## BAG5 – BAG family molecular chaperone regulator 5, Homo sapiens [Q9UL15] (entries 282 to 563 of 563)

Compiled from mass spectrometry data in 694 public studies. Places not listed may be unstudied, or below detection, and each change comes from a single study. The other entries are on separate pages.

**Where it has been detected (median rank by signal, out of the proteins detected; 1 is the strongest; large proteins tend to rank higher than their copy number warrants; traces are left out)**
- HCCLM3 cells	#3000 of 5800 (1 study)
- gastric cancer cell lines	#3400 of 7500 (1 study)
- naive T cells	#2900 of 5400 (1 study)
- HEK293T cells	#3200 of 6400 (23 studies, middle half 2600 to 3600)
- HAP1 cells	#3400 of 7200 (8 studies, middle half 3000 to 4100)
- SW480 cells	#3400 of 7400 (6 studies, 2700 to 4400)
- left ventricle	#3100 of 6200 (3 studies, 3100 to 3300)
- nasal epithelium ALI culture	#2600 of 4300 (1 study)
- ML-2 cells	#3000 of 5800 (1 study)
- dermal lymphatic endothelial cells	#2700 of 4600 (1 study)
- ovarian clear cell carcinoma cells	#3100 of 6100 (1 study)
- hippocampus	#2600 of 4200 (3 studies, 2500 to 2800)
- cultured cancer cells	#3700 of 8300 (1 study)
- induced neurons	#3500 of 7800 (2 studies, 3300 to 3800)
- OPM-2 cells	#3600 of 8100 (1 study)
- blood	#2300 of 3400 (1 study)
- pancreatic stellate cells	#2600 of 4200 (1 study)
- brainstem	#2500 of 4000 (1 study)
- OCI-AML3 cells	#3100 of 6000 (1 study)
- 22Rv1 cells	#3200 of 6300 (4 studies, 1700 to 3900)
- HFFF2 cells	#3300 of 6700 (1 study)
- MOLM-13 cells	#3100 of 5800 (3 studies, 2100 to 3900)
- KM12C cells	#3300 of 6800 (1 study)
- medulloblastoma	#3600 of 7700 (2 studies, 1900 to 5200)
- nasal epithelium ALI culture (Homo sapiens with Severe acute respiratory syndrome coronavirus 2)	#2700 of 4300 (1 study)
- PC-3 cells	#3400 of 6900 (7 studies, 2600 to 3600)
- iPSC-derived retinal pigment epithelium	#3500 of 7600 (1 study)
- craniopharyngioma	#3000 of 5300 (1 study)
- monocyte-derived mature dendritic cells	#2500 of 3900 (1 study)
- Tig120 fibroblasts	#2400 of 3500 (1 study)
- MV4-11 cells	#3300 of 6700 (4 studies, 2400 to 4700)
- dermal microvascular endothelial cells	#3300 of 6700 (2 studies, 3000 to 3700)
- RCC4 cells	#3300 of 6300 (1 study)
- lung microvascular endothelial cells	#2800 of 4600 (1 study)
- keratinocytes	#2600 of 4000 (1 study)
- brain microvascular endothelial cells	#3000 of 5300 (3 studies, 2800 to 3700)
- temporal cortex	#2800 of 4800 (2 studies, 2800 to 2900)
- bronchial epithelial cells (Homo sapiens with Severe acute respiratory syndrome-related coronavirus)	#3000 of 5400 (1 study)
- ovarian tumor	#3500 of 7300 (3 studies, 3000 to 4700)
- mature monocyte-derived dendritic cells (Homo sapiens with human herpesvirus 1)	#2500 of 3800 (1 study)
- SK-MEL-2 cells	#3700 of 8000 (1 study)
- lymphoma cell lines	#4000 of 9100 (1 study)
- MIA PaCa-2 cells	#3400 of 6800 (5 studies, 2200 to 4900)
- liver spheroids	#3200 of 5900 (1 study)
- lung tumor	#3400 of 6600 (3 studies, 2600 to 3900)
- dermal fibroblasts	#3200 of 5900 (5 studies, 1900 to 4200)
- THP-1 cells	#3300 of 6100 (8 studies, middle half 2500 to 3500)
- U1 cells (Homo sapiens with Human immunodeficiency virus 1)	#3300 of 6400 (1 study)
- LNCaP cells	#3300 of 6400 (4 studies, 3000 to 3800)
- colon goblet cells	#3400 of 6800 (1 study)
- HCC1937 cells	#2700 of 4100 (1 study)
- SCC13 cells	#2800 of 4400 (1 study)
- trophectoderm-like cells	#3900 of 8600 (1 study)
- pheochromocytoma cells	#2500 of 3600 (1 study)
- Caco-2 cells	#3500 of 7100 (2 studies, 2500 to 4600)
- DU145 cells	#3300 of 6000 (1 study)
- right atrium	#3100 of 5200 (2 studies, 2900 to 3200)
- brain	#3000 of 4900 (4 studies, 2000 to 3400)
- HT-1080 cells	#3000 of 5000 (5 studies, 1700 to 3500)
- HUVEC-CS cells	#3300 of 5900 (1 study)
- BeWo b30 cells	#2700 of 4000 (1 study)
- valve interstitial cells	#3700 of 7600 (1 study)
- A673 cells	#3300 of 5900 (2 studies, 3200 to 3300)
- A549 cells	#3500 of 6500 (19 studies, middle half 2800 to 4100)
- KM12SM cells	#3500 of 6700 (1 study)
- PL-21 cells	#3200 of 5700 (1 study)
- LP-1 cells	#3900 of 8100 (1 study)
- U2OS cells	#3700 of 7500 (8 studies, middle half 3000 to 4200)
- temporal lobe	#2600 of 3800 (1 study)
- WM239A cells	#3600 of 7200 (1 study)
- skin tumor	#3500 of 6500 (1 study)
- T cells	#2900 of 4600 (4 studies, 1300 to 3500)
- transplanted colon organoids	#2900 of 4700 (1 study)
- brain organoids (Homo sapiens with Oropouche virus)	#3100 of 5200 (1 study)
- A549 cells (Homo sapiens with Influenza B virus)	#3200 of 5300 (1 study)
- NCI-H292 cells	#3300 of 6000 (1 study)
- myocardium	#3400 of 6000 (1 study)
- iPSC-derived microglia	#3600 of 6700 (2 studies, 3400 to 3700)
- coronary artery smooth muscle cells	#2800 of 4000 (1 study)
- MDA-MB-468 cells	#3600 of 6700 (3 studies, 3100 to 3900)
- HMy2.C1R cells	#3800 of 7700 (1 study)
- lung adenocarcinoma cells	#3700 of 7100 (2 studies, 1800 to 5600)
- pancreas	#3500 of 6300 (2 studies, 3300 to 3600)
- AGS cells	#3200 of 5300 (3 studies, 3000 to 3300)
- prostate cancer cells	#4300 of 9600 (1 study)
- NCI-H660 cells	#4300 of 9500 (1 study)
- iPSC-derived astrocytes	#3600 of 6900 (3 studies, 3600 to 4000)
- AsPC-1 cells	#3600 of 6700 (1 study)
- thoracic aorta	#3600 of 6800 (1 study)
- trophoblast stem cells	#2900 of 4400 (1 study)
- iPSC-derived midbrain progenitor cells	#3600 of 6700 (1 study)
- dental pulp stem cells	#2900 of 4400 (1 study)
- NIH:OVCAR-3 cells	#3100 of 4900 (1 study)
- left atrium	#3200 of 5300 (1 study)
- bone marrow mesenchymal stromal cells	#3400 of 5800 (1 study)
- anterior lens capsule	#3300 of 5500 (1 study)
- lentoid bodies	#4100 of 8700 (1 study)
- astrocytes (Homo sapiens with Severe acute respiratory syndrome coronavirus 2)	#3300 of 5600 (1 study)
- melanoma	#3800 of 7400 (2 studies, 3800 to 3900)
- limbal epithelial stem cells	#2900 of 4100 (1 study)
- THP-1 cells (Homo sapiens with Semliki Forest virus)	#3100 of 4900 (1 study)
- intestinal epithelial cell monolayers	#3300 of 5500 (1 study)
- HepAD38 cells	#3000 of 4400 (1 study)
- luminal progenitor cells	#3400 of 5800 (1 study)
- patient-derived tumoroids	#3700 of 6600 (1 study)
- HBEC3-KT cells	#3100 of 4600 (1 study)
- granulosa cells	#3200 of 5200 (2 studies, 2800 to 3700)
- Calu-3 cells (Homo sapiens with Severe acute respiratory syndrome coronavirus 2)	#3900 of 7400 (3 studies, 2500 to 4200)
- hippocampal graft (Homo sapiens with Mus musculus)	#4000 of 7600 (1 study)
- KM12 cells	#3400 of 5500 (2 studies, 2800 to 3900)
- mesangial cells	#3700 of 6800 (1 study)
- 293T cells	#3900 of 7600 (1 study)
- embryoid bodies	#3900 of 7200 (1 study)
- breast tumor	#3700 of 6700 (1 study)
- LM3 cells	#3300 of 5300 (1 study)
- 293T cells (Homo sapiens with Severe acute respiratory syndrome coronavirus 2)	#4000 of 7600 (1 study)
- kidney tubulointerstitium	#3800 of 6800 (1 study)
- A375 cells	#3600 of 6200 (7 studies, 1900 to 4700)
- dentate gyrus	#3200 of 4900 (1 study)
- AMO-1 cells	#3300 of 5300 (1 study)
- cancer-associated fibroblasts	#3800 of 6700 (2 studies, 2800 to 4800)
- hepatocytes	#3300 of 5200 (1 study)
- THP-1 macrophages (Homo sapiens with Vaccinia virus)	#3900 of 7200 (1 study)
- SW1463 cells	#4300 of 8600 (1 study)
- HCT-15 cells	#3400 of 5400 (1 study)
- MEG-01 cells	#4000 of 7300 (2 studies, 3100 to 4800)
- carotid atherosclerotic plaque	#3100 of 4400 (1 study)
- urinary bladder	#3200 of 4600 (1 study)
- LPS141 cells	#4200 of 8200 (1 study)
- astrocytes (Homo sapiens with Human immunodeficiency virus 1 with Severe acute respiratory syndrome coronavirus 2)	#3500 of 5600 (1 study)
- HepG2 cells	#4000 of 7400 (14 studies, middle half 3200 to 4600)
- BE(2)-C cells	#4000 of 7400 (1 study)
- astrocytes	#3500 of 5600 (1 study)
- OE33 cells	#3500 of 5500 (1 study)
- CD4+CCR6+ T cells	#3300 of 5000 (1 study)
- iPSC-derived dopaminergic neurons	#4400 of 8800 (1 study)
- liver sinusoidal endothelial cells	#3900 of 6800 (1 study)
- Huh7 cells	#4200 of 7900 (6 studies, 2800 to 5200)
- SK-N-BE(2) cells	#3900 of 6800 (2 studies, 3200 to 4700)
- choroid plexus organoids	#3800 of 6300 (1 study)
- UM-UC-3 cells	#3500 of 5200 (1 study)
- midbrain organoids	#3800 of 6300 (1 study)
- A375R cells	#3600 of 5600 (1 study)
- monocyte-derived macrophages	#3800 of 6300 (2 studies, 3100 to 4500)
- pancreatic cancer cells	#4000 of 7000 (2 studies, 3800 to 4300)
- enteroids	#3800 of 6300 (1 study)
- CD4+ CAR-T cells	#3500 of 5100 (1 study)
- NT2-D1 cells	#3400 of 4800 (1 study)
- PANC-1 cells	#4300 of 7800 (3 studies, 4100 to 4500)
- gingival fibroblasts (Homo sapiens with Human alphaherpesvirus 1)	#3500 of 5200 (1 study)
- umbilical vein endothelial cells	#3700 of 5900 (2 studies, 3100 to 4300)
- A-498 cells	#4200 of 7400 (1 study)
- iPSC-derived cardiac cells	#4000 of 6800 (1 study)
- Calu-3 cells	#4200 of 7400 (2 studies, 3800 to 4700)
- substantia nigra	#3500 of 5000 (2 studies, 3400 to 3600)
- HT-29 cells	#4600 of 8300 (4 studies, 2600 to 5100)
- hepatic stellate cells	#4000 of 6400 (1 study)
- NCI-H1975 cells	#4500 of 7900 (1 study)
- SKM-1 cells	#3900 of 6000 (1 study)
- LX-2 cells	#4300 of 7300 (2 studies, 4300 to 4400)
- K029A cells	#4100 of 6600 (1 study)
- intestinal organoid monolayers (Homo sapiens with microbial community)	#4000 of 6300 (1 study)
- jejunal enteroids	#4200 of 6700 (1 study)
- cerebral cortex	#3800 of 5600 (3 studies, 3300 to 4600)
- proximal tubular epithelial cells	#4100 of 6400 (1 study)
- jejunal enterocytes	#4000 of 6200 (1 study)
- iPSC-derived astrocytes (Homo sapiens with JC polyomavirus)	#4400 of 7600 (1 study)
- AC16 cells	#4100 of 6500 (2 studies, 3800 to 4400)
- OV81.2 cells	#4300 of 7200 (1 study)
- BJ-5ta cells	#4100 of 6400 (1 study)
- vertebra	#3900 of 5700 (1 study)
- MRC-5 cells	#4000 of 5900 (1 study)
- N/TERT-1 keratinocytes	#4400 of 6900 (1 study)
- jejunal mucosa	#4200 of 6400 (1 study)
- iPSC-derived midbrain dopaminergic neurons	#4300 of 6800 (2 studies, 4100 to 4600)
- liver metastasis	#4400 of 7000 (1 study)
- A431 cells	#4700 of 7900 (1 study)
- Caco-2 cells (Homo sapiens with Severe acute respiratory syndrome coronavirus 2)	#4600 of 7400 (1 study)
- PEO1 cells	#4200 of 6300 (1 study)
- MRC-5 cells (Homo sapiens with Simian adenovirus Y25 with Severe acute respiratory syndrome coronavirus 2)	#4100 of 5900 (1 study)
- endothelial colony forming cells	#4900 of 8300 (1 study)
- MFM223 and MDA-MB-231 cells	#4500 of 6900 (1 study)
- CD8+ CAR-T cells	#4400 of 6400 (1 study)
- foreskin fibroblasts	#4700 of 7200 (1 study)
- SaOS-2 cells	#4600 of 7000 (1 study)
- HFFF-TERT fibroblasts (Homo sapiens with Human betaherpesvirus 5)	#4900 of 7800 (1 study)
- pancreatic islets	#4700 of 6900 (1 study)
- D283 Med cells	#5500 of 9600 (1 study)
- iPSC-derived cardiomyocytes	#4500 of 6500 (3 studies, 3100 to 4800)
- Huh7 cells (Homo sapiens with Severe acute respiratory syndrome coronavirus 2)	#5000 of 7600 (1 study)
- Huh7 cells (Homo sapiens with MERS coronavirus)	#4800 of 6900 (1 study)
- medulloblastoma tumor	#5300 of 8300 (1 study)
- mammary xenograft tumor (Homo sapiens with Mus musculus)	#5300 of 8300 (1 study)
- OV231 cells	#5000 of 7200 (1 study)
- SNU-C5 cells	#5600 of 8000 (1 study)
- SNU-C5 cells (Homo sapiens with Escherichia coli)	#6000 of 9100 (1 study)

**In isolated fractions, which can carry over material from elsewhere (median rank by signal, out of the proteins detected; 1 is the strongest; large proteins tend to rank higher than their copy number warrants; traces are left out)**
- MCF10A cells, extracellular vesicles	#160 of 1000 (1 study)
- HEK293T cells, lysosomes	#300 of 2700 (1 study)
- C91/PL cells, virions (Homo sapiens with Human T-lymphotropic virus 1)	#620 of 2100 (1 study)
- HEK293T cells, microsomes	#1300 of 5600 (1 study)
- RPE1 cells, chromatin	#1300 of 4600 (1 study)
- brain white matter, myelin	#1300 of 4600 (1 study)
- fibroblasts, cytosol	#1600 of 6100 (1 study)
- fibroblasts, cytosol (Homo sapiens with Murine respirovirus)	#1600 of 5900 (1 study)
- SW480 cells, culture medium	#1500 of 5100 (1 study)

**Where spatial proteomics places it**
- cytosol	SGBS adipocytes, iNeurons, A549 cells

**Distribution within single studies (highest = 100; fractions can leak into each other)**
- biliary tract cancer cell lines 100, endometrium cancer cell lines 73, breast cancer cell lines 71, thyroid cancer cells 70, down to kidney cancer cell lines 43
- LCC2 cells 100, HCC1187 cells 87, MCF7 cells 84, HCC1937 cells 78, down to HCC1569 cells 47
- SET-2 cells 100, KG-1a cells 86, KG-1 cells 76, U-937 cells 76, down to SKM-1 cells 28
- COR-L24 cells 100, KYSE-270 cells 50, TT cells 35, SU.86.86 cells 24
- SNU-182 cells 100, PLC/PRF/5 cells 85, HepG2 cells 68, SNU-387 cells 66, down to Huh7 cells 37
- MCF7 cells 100, NCI-H2030 cells 94, Jurkat cells 76, SK-MEL-147 cells 74, down to A431 cells 31
- HPAC cells 100, SW1990 cells 76, AsPC-1 cells 45, MIA PaCa-2 cells 41, down to PANC-1 cells 21
- SNU-182 cells 100, PLC/PRF/5 cells 85, PH5CM-LTb1 cells 77, HepG2 cells 68, down to Huh7 cells 37

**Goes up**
- SARS-CoV-2 infection (24 h) vs mock — human Calu-3 cells — 1.5-fold (n=3)
- rosiglitazone vs solvent control — adipocytes differentiated in culture from stromal vascular fraction cells of human subcutaneous adipose tissue — 1.8-fold (n=7)
- heat shock vs control — crude chromatin fraction of human HEK293 cells — 2.3-fold (n=3)
- heat shock followed by recovery vs control — crude chromatin fraction of human HEK293 cells — 2.4-fold (n=3)
- AAV5 triple transfection (72 h) vs mock transfection — human FreeStyle 293-F (HEK293) suspension cells — 2.1-fold (n=3)
- chronic BRAF-inhibitor resistant vs parental, both DMSO-treated — human K029A melanoma cells — 1.3-fold (n=3)
- MYLIP knockdown vs non-targeting control — lysosomes isolated by Lyso-IP from human K562 CRISPRi cells (total lysosomal extract) — 1.4-fold (n=3)
- ATP6V1E1 knockdown vs non-targeting control — lysosomes isolated by Lyso-IP from human K562 CRISPRi cells (total lysosomal extract) — 1.6-fold (n=3)
- lymphocyte-rich hepatocellular carcinoma vs adjacent normal tissue — formalin-fixed paraffin-embedded liver tissue from patients with hepatocellular carcinoma — 3.9-fold (n=13)
- day 15 of differentiation vs day 0, wild type — human LUHMES cells differentiated towards neurons in culture — 1.5-fold (n=3)
- IGF1 supplementation vs none, day 3 of differentiation — primary human myotubes differentiated in culture from skeletal muscle myoblasts in serum-free medium — 1.6-fold (n=4)
- IGF1 supplementation vs none, day 9 of differentiation — primary human myotubes differentiated in culture from skeletal muscle myoblasts in serum-free medium — 1.7-fold (n=4)
- IGF1 supplementation vs none, day 10 of differentiation — primary human myotubes differentiated in culture from skeletal muscle myoblasts in serum-free medium — 1.8-fold (n=4)
- day 10 vs day 1 of differentiation, without IGF1 — primary human myotubes differentiated in culture from skeletal muscle myoblasts in serum-free medium — 2.2-fold (n=4)
- day 10 vs day 1 of differentiation, with IGF1 — primary human myotubes differentiated in culture from skeletal muscle myoblasts in serum-free medium — 4.6-fold (n=4)
- long-term zinc treatment vs untreated — human PC-3 prostate cancer cells — 2.1-fold (n=3)
- rosiglitazone vs DMSO (8 days) — in vitro differentiated human SGBS adipocytes — 1.5-fold (n=3)

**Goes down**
- day 11 of differentiation vs day 0 iPSCs — human Ff-I01 iPSCs differentiated into hepatocyte-like cells in 2D culture — 1.5-fold (n=3)
- day 13 of differentiation vs day 0 iPSCs — human Ff-I01 iPSCs differentiated into hepatocyte-like cells in 2D culture — 1.6-fold (n=3)
- day 17 of differentiation vs day 0 iPSCs — human Ff-I01 iPSCs differentiated into hepatocyte-like cells in 2D culture — 1.7-fold (n=2)
- cisplatin-resistant vs cisplatin-sensitive — human MDA-MB-231 triple-negative breast cancer cells — 1.6-fold (n=3)
- 100 nM crenolanib vs DMSO control — extracellular vesicles secreted by human MOLM-14 acute myeloid leukemia cells — 1.4-fold (n=3)
- 10 nM crenolanib plus 50 nM HPI-1 vs DMSO control — extracellular vesicles secreted by human MOLM-14 acute myeloid leukemia cells — 1.3-fold (n=3)
- day 8 vs day 0 of neuronal induction, 2D culture — human ReNcell neural stem cells differentiated into neurons — 1.3-fold (n=2)
- day 18 vs day 0 of neuronal induction, 2D culture — human ReNcell neural stem cells differentiated into neurons — 1.4-fold (n=2)
- 50 nM IMP1088 for 18 h vs DMSO — membrane protein fraction (Triton X-114 detergent phase) of human SHEP21N neuroblastoma cells — 2.2-fold (n=3)

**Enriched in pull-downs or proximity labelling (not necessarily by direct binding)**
- FLAG-PLIN5 pull-down vs FLAG-β-Gal pull-down — anti-FLAG pull-downs from human AC16 cardiomyocytes — quantified only in PLIN5 wt IP (n=3)
- FLAG-PLIN5(Δ461-463) pull-down vs FLAG-β-Gal pull-down — anti-FLAG pull-downs from human AC16 cardiomyocytes — quantified only in PLIN5 Δ461-463 IP (n=3)
- 3xFLAG-AMBRA1 pull-down vs 3xFLAG alone, both with pevonedistat — anti-FLAG pull-downs from human BT-12 atypical teratoid rhabdoid tumor cells — 4.1-fold (n=5)
- 3xFLAG-AMBRA1 pull-down vs 3xFLAG alone, both with pevonedistat — anti-FLAG pull-downs from human BT-16 atypical teratoid rhabdoid tumor cells — quantified only in BT16 AMBRA1 inhibitor (n=5)
- 3xFLAG-AMBRA1 pull-down vs 3xFLAG alone, both with pevonedistat — anti-FLAG pull-downs from human CHLA-266 atypical teratoid rhabdoid tumor cells — 6.4-fold (n=5)
- GFP-ERCC1 R156W pull-down vs GFP alone, untreated — anti-GFP pull-downs from human ERCC1-deficient cells expressing GFP constructs — quantified only in R156W (n=4)
- C-terminally tagged ULK1 pull-down vs HA-miniTURBO-GFP — anti-HA affinity purifications from human cells stably expressing HA-tagged constructs — 21-fold (n=3)
- N-terminally tagged ATG13 pull-down vs HA-miniTURBO-GFP — anti-HA affinity purifications from human cells stably expressing HA-tagged constructs — 10-fold (n=3)
- C-terminally tagged ATG13 pull-down vs HA-miniTURBO-GFP — anti-HA affinity purifications from human cells stably expressing HA-tagged constructs — 2.8-fold (n=3)
- ADAR1 p110 EAA mutant bait vs GFP control bait, no interferon — tagged-bait pull-downs from human Flp-In T-REx 293 cells — quantified only in p110 EAA untreated (n=3)
- ADAR1 p150 EAA mutant bait vs GFP control bait, no interferon — tagged-bait pull-downs from human Flp-In T-REx 293 cells — quantified only in p150 EAA untreated (n=3)
- ADAR1 p150 EAA mutant bait vs GFP control bait, interferon treated — tagged-bait pull-downs from human Flp-In T-REx 293 cells — quantified only in p150 EAA IFN (n=3)
- wild-type iRhom2-3xHA pull-down vs GFP control — anti-HA immunoprecipitates from human HEK293 cells stably expressing GFP or HA-tagged mouse iRhom2 — quantified only in wild-type iRhom2 (n=3)
- SH-SZT2 pull-down (starved) vs SH-GFP pull-down — anti-Strep pull-downs from human HEK293 Flp-In T-REx cells inducibly expressing SH-tagged bait — 15-fold (n=6)
- FLAG-POLR3B wild type pull-down vs empty FLAG vector, both with riluzole — anti-FLAG pull-downs from human HEK293 cells transfected with FLAG-tagged constructs — quantified only in WT riluzole (n=3)
- FLAG-POLR3B R103H pull-down vs empty FLAG vector, both with riluzole — anti-FLAG pull-downs from human HEK293 cells transfected with FLAG-tagged constructs — quantified only in R103H riluzole (n=3)
- BirA*Flag-tLT330 pull-down vs BirA*Flag alone — streptavidin pull-downs from human HEK293 cells — 66-fold (n=3)
- SLC12A6 pull-down vs GFP-SH control pull-down — Strep-Tactin pull-downs from human HEK293 cells with doxycycline-induced tagged protein expression — quantified only in SLC12A6 bait (n=2)
- SLC4A2 pull-down vs GFP alone — StrepTactin pull-downs from doxycycline-induced human HEK 293 cells overexpressing a Strep-HA-tagged bait — quantified only in SLC4A2 (n=2)
- SLC4A4 pull-down vs GFP alone — StrepTactin pull-downs from doxycycline-induced human HEK 293 cells overexpressing a Strep-HA-tagged bait — quantified only in SLC4A4 (n=2)
- GFP-NRBP1 pull-down vs wild-type cells (no GFP), untreated — anti-GFP pull-downs from human HEK293 cells — 2.1-fold (n=5, technical repeats)
- GFP-NRBP1 pull-down vs wild-type cells (no GFP), both treated with 0.5 M sorbitol for 30 min — anti-GFP pull-downs from human HEK293 cells — 2.2-fold (n=5, technical repeats)
- GFP-TRIB3 pull-down vs GFP alone — anti-GFP pull-downs from human HEK293T cells transiently expressing GFP-fusion proteins — 7.6-fold (n=3)
- GFP-TRIB3 N-terminal deletion pull-down vs GFP alone — anti-GFP pull-downs from human HEK293T cells transiently expressing GFP-fusion proteins — 5.5-fold (n=3)
- GFP-TRIB2 pull-down vs GFP alone — anti-GFP pull-downs from human HEK293T cells transiently expressing GFP-fusion proteins — 5.1-fold (n=3)
- TOMM22-FLAG pull-down vs empty vector pull-down — anti-FLAG pull-downs from mitochondria of human HEK293T cells — quantified only in TOMM22-FLAG (n=4)
- BBS6-GFP pull-down vs GFP alone — anti-GFP pull-downs from human HEK293T cells transfected with GFP constructs — quantified only in BBS6 bait (n=4)
- HBc-HA pull-down vs empty vector control pull-down — anti-HA pull-downs from human HepG2-NTCP cells transfected with empty vector or HA-tagged hepatitis B virus core protein — quantified only in HBc-HA (n=3)
- ERα BAR vs no-primary-antibody control — BAR pull-downs from human MCF7 cells — 3-fold (n=3)
- TurboID-TRIM52 pull-down vs TurboID-EGFP pull-down, both with epoxomicin — streptavidin pull-downs of biotinylated proteins from human RKO cells expressing TurboID-TRIM52 vs streptavidin pull-downs of biotinylated proteins from human RKO cells expressing TurboID-EGFP — 5-fold (n=3)
- HA-FLAG-CCNF pull-down vs HA-FLAG-TBC1D7 pull-down — anti-HA pull-downs from human SH-SY5Y cells stably expressing HA-FLAG-tagged proteins — quantified only in CCNF bait (n=3)
- HA-NPHP4 wild-type pull-down vs HA-GFP alone — anti-HA pull-downs from human SK-N-BE2 neuroblastoma cells expressing HA-tagged proteins — quantified only in NPHP4 WT (n=4)
- Env BioID vs negative control — BioID proximity-labelled proteins from human T-REx HEK293 cells — 24-fold (n=4)
- PARP1-GFP pull-down vs GFP alone, unirradiated — anti-GFP pull-downs from human U2OS (FRT) cells expressing GFP-tagged proteins — quantified only in PARP1 (n=4)

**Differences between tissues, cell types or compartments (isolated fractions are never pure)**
- late vs early endosomes, infected without amphotericin B — Homo sapiens A549 cells — 1.8-fold higher (n=3)
- primary adipocytes vs stromal vascular fraction — Homo sapiens — 1.7-fold higher (n=7)
- nucleus vs cytosol, resting cells — Homo sapiens CD4+ T cells — 1.7-fold lower (n=3)
- membrane/organelle fraction vs cytosol, resting cells — Homo sapiens CD4+ T cells — 2.3-fold lower (n=3)
- immortalized HCMEC/D3 cells vs primary HBMVEC — Homo sapiens — 1.6-fold lower (n=3)
- microsomes vs cell lysate — human HEK293T cells expressing cleavable epitope-tagged SEC61b — 1.4-fold lower (n=3)
- MoVes vs small EVs — extracellular vesicles from human MDA-MB-231 breast cancer cells — 1.6-fold lower (n=3)
- fibroblast-like synoviocytes vs mesenchymal stromal cells — Homo sapiens — 1.7-fold higher (n=5)